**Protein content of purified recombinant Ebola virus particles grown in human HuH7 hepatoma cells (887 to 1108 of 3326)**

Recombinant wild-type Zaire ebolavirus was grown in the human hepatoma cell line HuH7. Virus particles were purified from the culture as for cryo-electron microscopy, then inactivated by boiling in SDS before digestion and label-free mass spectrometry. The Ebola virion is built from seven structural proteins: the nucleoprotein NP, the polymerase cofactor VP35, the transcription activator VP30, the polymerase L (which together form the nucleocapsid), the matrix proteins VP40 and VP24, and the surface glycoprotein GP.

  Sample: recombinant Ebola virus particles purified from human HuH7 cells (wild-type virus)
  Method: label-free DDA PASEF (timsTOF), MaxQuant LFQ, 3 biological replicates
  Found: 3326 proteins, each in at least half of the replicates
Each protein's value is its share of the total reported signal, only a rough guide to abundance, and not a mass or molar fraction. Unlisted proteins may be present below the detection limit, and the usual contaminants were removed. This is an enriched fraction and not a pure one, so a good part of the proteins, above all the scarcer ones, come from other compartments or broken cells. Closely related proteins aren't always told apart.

Rank	Gene	Abundance (%)	Found in	Usual location
887	PCYOX1	0.012	3/3	lysosome
888	FUBP3	0.012	3/3	nucleus
889	DDX20	0.012	3/3	cytoplasm and nucleus
890	MYO1C	0.012	3/3	cytoplasm and nucleus
891	LAMC1	0.012	3/3	secreted and extracellular space
892	AGFG2	0.012	3/3	
893	SMG6	0.012	2/3	nucleus and nucleolus
894	PWP1	0.012	3/3	nucleus and nucleolus
895	AGR2	0.012	3/3	secreted and endoplasmic reticulum
896	SCAMP4	0.012	3/3	membrane
897	HSPA4	0.012	3/3	cytoplasm
898	DNAJB1	0.012	3/3	cytoplasm and nucleus
899	RNPS1	0.012	3/3	nucleus and cytoplasm
900	ERP44	0.012	2/3	endoplasmic reticulum
901	FARSB	0.012	3/3	cytoplasm
902	ACAD9	0.012	3/3	mitochondrion
903	SLC25A13	0.012	3/3	mitochondrion
904	ARCN1	0.012	3/3	cytoplasm and Golgi
905	NCSTN	0.012	3/3	membrane and cytoplasmic vesicle membrane
906	DDX23	0.012	3/3	nucleus and chromosome
907	B4GAT1	0.011	3/3	Golgi
908	VPS37B	0.011	3/3	late endosome membrane
909	NAP1L4	0.011	3/3	nucleus and cytoplasm
910	LUC7L2	0.011	3/3	nucleus and nucleoplasm
911	NUP98	0.011	3/3	nucleus and nuclear pore complex
912	CLUH	0.011	3/3	cytoplasm and cytoplasmic granule
913	BAG2	0.011	3/3	
914	SNRNP40	0.011	3/3	nucleus
915	EHD4	0.011	3/3	early endosome membrane and recycling endosome membrane
916	BZW1	0.011	3/3	
917	MVD	0.011	3/3	cytoplasm
918	YWHAH	0.011	3/3	
919	LSM12	0.011	3/3	cytoplasm
920	NUP160	0.011	3/3	nucleus and nuclear pore complex
921	NOMO2/NOMO3	0.011	3/3	endoplasmic reticulum
922	RTRAF	0.011	3/3	nucleus and cytoplasm
923	ITGB5	0.011	3/3	cell membrane
924	PITRM1	0.011	3/3	mitochondrion
925	CPSF6	0.011	3/3	nucleus and nucleoplasm
926	LRPAP1	0.011	3/3	rough endoplasmic reticulum lumen and endoplasmic reticulum
927	NUP93	0.011	3/3	nucleus and nuclear pore complex
928	EHD1	0.011	3/3	recycling endosome membrane and early endosome membrane
929	G3BP2	0.011	3/3	cytoplasm and stress granule
930	PFKL	0.011	3/3	cytoplasm
931	ADAR	0.011	3/3	cytoplasm and nucleus
932	CHST13	0.011	2/3	Golgi
933	IGF2BP2	0.011	3/3	nucleus and cytoplasm
934	TOMM34	0.011	3/3	cytoplasm and mitochondrion
935	ARHGDIA	0.011	3/3	cytoplasm
936	SPCS3	0.011	3/3	endoplasmic reticulum
937	CKB	0.011	3/3	cytoplasm and cytosol
938	COPZ1	0.011	3/3	cytoplasm and Golgi
939	VASP	0.011	3/3	cytoplasm and cytoskeleton
940	CPM	0.011	3/3	cell membrane
941	UQCRC2	0.011	3/3	mitochondrion
942	RPF2	0.011	3/3	nucleus and nucleolus
943	ITGA5	0.011	3/3	cell membrane and cell junction
944	FH	0.011	3/3	mitochondrion and cytoplasm
945	TOMM70	0.011	3/3	mitochondrion
946	PPP1CC	0.011	3/3	cytoplasm and nucleus
947	IFRD1	0.011	3/3	
948	MON2	0.011	3/3	early endosome membrane
949	SNX5	0.011	3/3	endosome and early endosome
950	GRWD1	0.011	2/3	nucleus and nucleolus
951	UMPS	0.011	3/3	
952	AP2B1	0.011	3/3	cell membrane and membrane
953	FLOT1	0.011	3/3	cell membrane and endosome
954	RBM3	0.011	3/3	nucleus and cytoplasm
955	CDC5L	0.011	3/3	nucleus and cytoplasm
956	ALDH2	0.011	3/3	mitochondrion
957	PPP2R5D	0.011	3/3	cytoplasm and nucleus
958	SF3B2	0.011	3/3	nucleus
959	TMEM43	0.011	3/3	endoplasmic reticulum and nucleus
960	HNRNPDL	0.011	3/3	nucleus and cytoplasm
961	M6PR	0.011	3/3	lysosome
962	OLA1	0.011	3/3	cytoplasm and nucleus
963	TRAP1	0.011	3/3	mitochondrion
964	ATXN2	0.011	3/3	cytoplasm
965	SNU13	0.011	3/3	nucleus and nucleolus
966	COASY	0.011	3/3	cytoplasm and mitochondrion
967	IGSF1	0.011	3/3	membrane and secreted
968	PLS3	0.011	3/3	cytoplasm
969	NMT1	0.011	3/3	cytoplasm and cytosol
970	AGPS	0.011	3/3	peroxisome
971	ATP6V1G1	0.01	3/3	apical cell membrane
972	NDRG1	0.01	3/3	cytoplasm and cytosol
973	ATP5MF	0.01	3/3	mitochondrion
974	ADD1	0.01	3/3	cytoplasm and cytoskeleton
975	KPNA1	0.01	3/3	cytoplasm and nucleus
976	PGRMC2	0.01	3/3	membrane and nucleus
977	DDX19A	0.01	3/3	cytoplasm and nucleus
978	NSF	0.01	3/3	cytoplasm
979	EEA1	0.01	3/3	cytoplasm and early endosome membrane
980	PABPN1	0.01	3/3	nucleus and cytoplasm
981	CTNNA1	0.01	3/3	cytoplasm and cytoskeleton
982	TWF1	0.01	3/3	cytoplasm and cytoskeleton
983	DPM1	0.01	3/3	endoplasmic reticulum
984	CBX5	0.01	3/3	nucleus and chromosome
985	FLVCR1	0.01	3/3	cell membrane and mitochondrion
986	PARP12	0.01	3/3	nucleus and Golgi
987	ACAT2	0.01	3/3	cytoplasm and cytosol
988	PRPS1/PRPS2	0.01	3/3	
989	RAD18	0.01	2/3	nucleus and cytoplasm
990	KHSRP	0.01	3/3	nucleus and cytoplasm
991	CHD4	0.01	3/3	nucleus and cytoplasm
992	RBMX/RBMXL1	0.01	3/3	nucleus
993	TNPO3	0.01	3/3	nucleus and cytoplasm
994	SLC20A2	0.01	3/3	cell membrane and apical cell membrane
995	SEC11A	0.01	3/3	endoplasmic reticulum
996	DSP	0.01	3/3	cell junction and desmosome
997	SLC29A2	0.01	3/3	apical cell membrane and basolateral cell membrane
998	GART	0.01	3/3	
999	CCN1	0.01	3/3	secreted
1000	DAZAP1	0.01	3/3	cytoplasm and nucleus
1001	LIN7C	0.01	3/3	cell membrane and basolateral cell membrane
1002	ADRM1	0.01	2/3	cytoplasm and nucleus
1003	VRK1	0.01	3/3	nucleus and cytoplasm
1004	ZNF326	0.01	3/3	nucleus
1005	NIFK	0.01	3/3	nucleus and nucleolus
1006	TNS3	0.01	3/3	cell junction and focal adhesion
1007	SRRM2	0.01	3/3	nucleus
1008	LMNB1	0.01	3/3	nucleus
1009	NOP10	0.01	3/3	nucleus and nucleolus
1010	WDR74	0.01	3/3	nucleus and nucleolus
1011	CPSF1	0.01	3/3	nucleus and nucleoplasm
1012	ARL1	0.01	3/3	Golgi and membrane
1013	ERMP1	0.01	3/3	endoplasmic reticulum
1014	DUSP3	0.01	3/3	nucleus and cytoplasm
1015	EBNA1BP2	0.01	3/3	nucleus and nucleolus
1016	PALS2	0.01	3/3	membrane
1017	SEC63	0.01	3/3	endoplasmic reticulum
1018	PRRC2C	0.01	3/3	cytoplasm and stress granule
1019	YWHAB	0.01	3/3	cytoplasm and melanosome
1020	AIFM1	0.01	3/3	mitochondrion and cytoplasm
1021	VPS29	0.01	3/3	cytoplasm and membrane
1022	CDK11B/CDK11A	0.0099	3/3	cytoplasm and nucleus
1023	HADHA	0.0099	3/3	mitochondrion
1024	HADHB	0.0099	3/3	mitochondrion and endoplasmic reticulum
1025	DHFR	0.0099	3/3	mitochondrion and cytoplasm
1026	VCL	0.0099	3/3	cell membrane and cell junction
1027	GOT2	0.0099	3/3	mitochondrion and cell membrane
1028	COX4I1	0.0099	3/3	mitochondrion
1029	ZNF142	0.0099	2/3	nucleus
1030	PSMA6	0.0098	3/3	cytoplasm and nucleus
1031	SLC31A1	0.0098	3/3	cell membrane and early endosome membrane
1032	USP5	0.0098	3/3	cytoplasm and stress granule
1033	THOC2	0.0098	3/3	nucleus and cytoplasm
1034	DDX47	0.0098	3/3	nucleus and nucleolus
1035	XPO1	0.0098	3/3	cytoplasm and nucleus
1036	RFC4	0.0098	3/3	nucleus
1037	PDCD6	0.0097	3/3	endoplasmic reticulum and cytoplasmic vesicle
1038	MAGED2	0.0097	3/3	
1039	LAP3	0.0097	3/3	cytoplasm
1040	LYAR	0.0097	3/3	nucleus and nucleolus
1041	FAF2	0.0097	3/3	cytoplasm and lipid droplet
1042	OSBP	0.0097	3/3	cytoplasm and cytosol
1043	MAP4	0.0097	3/3	cytoplasm and cytoskeleton
1044	PRKRA	0.0097	3/3	cytoplasm and perinuclear region
1045	PPA1	0.0097	3/3	cytoplasm
1046	GBF1	0.0097	3/3	Golgi and endoplasmic reticulum
1047	SPCS2	0.0097	3/3	endoplasmic reticulum
1048	UBXN1	0.0097	3/3	cytoplasm
1049	TXLNA	0.0097	3/3	
1050	RHEB	0.0096	3/3	endomembrane system and lysosome
1051	GAR1	0.0096	3/3	nucleus and nucleolus
1052	HAT1	0.0096	3/3	nucleus and mitochondrion
1053	RPLP2	0.0096	2/3	
1054	PTPN23	0.0096	3/3	nucleus and cytoplasm
1055	SNRPN/SNRPB	0.0096	3/3	nucleus
1056	F10	0.0096	3/3	secreted
1057	NCEH1	0.0096	3/3	cell membrane and microsome
1058	NUMA1	0.0096	3/3	nucleus and nucleoplasm
1059	PSMD5	0.0095	3/3	
1060	NCLN	0.0095	3/3	endoplasmic reticulum
1061	ABI1	0.0095	3/3	cytoplasm and nucleus
1062	ARPC5	0.0095	3/3	cytoplasm and cytoskeleton
1063	PSMA4	0.0095	3/3	cytoplasm and nucleus
1064	ABCB1	0.0095	3/3	cell membrane and apical cell membrane
1065	PGRMC1	0.0095	3/3	microsome membrane and smooth endoplasmic reticulum membrane
1066	SBDS	0.0095	3/3	cytoplasm and nucleus
1067	ACP1	0.0095	3/3	cytoplasm
1068	PDHB	0.0095	3/3	mitochondrion
1069	EDC4	0.0095	3/3	cytoplasm and p-body
1070	CAPZA2	0.0095	3/3	
1071	STOML2	0.0094	3/3	cell membrane and mitochondrion
1072	MOV10	0.0094	3/3	cytoplasm and p-body
1073	TECR	0.0094	3/3	endoplasmic reticulum
1074	CRKL	0.0094	3/3	
1075	FLNC	0.0094	3/3	cytoplasm and membrane
1076	MYO1E	0.0094	3/3	cytoplasm and cytoskeleton
1077	TAGLN2	0.0094	3/3	
1078	CLPTM1	0.0094	3/3	membrane
1079	PSMB4	0.0094	3/3	cytoplasm and nucleus
1080	ILK	0.0093	3/3	cell junction and focal adhesion
1081	AURKB	0.0093	3/3	nucleus and chromosome
1082	DDX54	0.0093	2/3	nucleus and nucleolus
1083	NUFIP2	0.0093	3/3	nucleus and cytoplasm
1084	DDB1	0.0093	3/3	cytoplasm and nucleus
1085	TRIP6	0.0093	3/3	cytoplasm and cytoskeleton
1086	PFN2	0.0093	3/3	cytoplasm and cytoskeleton
1087	DLD	0.0093	3/3	mitochondrion and nucleus
1088	ACTN1	0.0093	3/3	cytoplasm and cytoskeleton
1089	SRM	0.0093	3/3	
1090	TOMM20	0.0093	2/3	mitochondrion
1091	FUS	0.0093	3/3	nucleus
1092	TCAF1	0.0093	3/3	cell membrane
1093	MAT2A	0.0092	3/3	
1094	GEMIN4	0.0092	3/3	cytoplasm and nucleus
1095	METAP1	0.0092	3/3	cytoplasm
1096	NES	0.0092	3/3	
1097	VPS4A	0.0092	3/3	late endosome membrane and midbody
1098	SCCPDH	0.0091	3/3	
1099	SELENOI	0.0091	3/3	endoplasmic reticulum
1100	GSTO1	0.0091	3/3	cytoplasm and cytosol
1101	ARFGEF1	0.0091	3/3	cytoplasm and perinuclear region
1102	RRAS2	0.0091	3/3	cell membrane and Golgi
1103	CEACAM1	0.0091	3/3	cell membrane and lateral cell membrane
1104	SMS	0.0091	2/3	
1105	KLC2	0.009	3/3	cytoplasm and cytoskeleton
1106	EIF4E	0.009	3/3	cytoplasm and p-body
1107	SMCHD1	0.009	3/3	chromosome
1108	QDPR	0.009	3/3	